Title: Drosophila melanogaster Cdc42 – Cdc42 homolog

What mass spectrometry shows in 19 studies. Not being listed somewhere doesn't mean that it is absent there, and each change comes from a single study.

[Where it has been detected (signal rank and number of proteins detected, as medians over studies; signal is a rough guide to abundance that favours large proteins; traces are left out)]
- head	rank 760 of 4600 (4 studies, 360 to 1100)
- whole body	rank 650 of 3100 (3 studies, 520 to 1500)
- prepupa	rank 1100 of 6900 (1 study)
- S2R+ cells	rank 1200 of 4200 (1 study)
- midgut	rank 840 of 1900 (2 studies, 820 to 850)
- male accessory gland	rank 740 of 1500 (1 study)
- female reproductive tract	rank 870 of 1700 (1 study)
- embryo	rank 890 of 1600 (1 study)
- flight muscle	rank 1100 of 2200 (1 study)
- larva	rank 2100 of 5100 (2 studies, 2000 to 2100)
- testis	rank 3100 of 5700 (1 study)

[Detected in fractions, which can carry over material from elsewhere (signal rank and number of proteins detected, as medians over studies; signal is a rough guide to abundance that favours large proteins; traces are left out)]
- S2 cells, lipid droplets	rank 450 of 4100 (1 study)
- Kc167 cells, nucleus	rank 500 of 3600 (1 study)

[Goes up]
- dissected guts of adult male Drosophila melanogaster; P. entomophila infection (6 h) vs uninfected: 1.5× (n=5)
- dissected guts of adult male Drosophila melanogaster; P. entomophila infection (16 h) vs uninfected: 1.6× (n=5)
- dissected guts of adult female Drosophila melanogaster; P. entomophila infection (16 h) vs uninfected: 2.4× (n=5)

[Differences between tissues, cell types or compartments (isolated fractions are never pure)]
- Drosophila melanogaster; jump muscle vs flight muscle: 1.5× lower (n=2)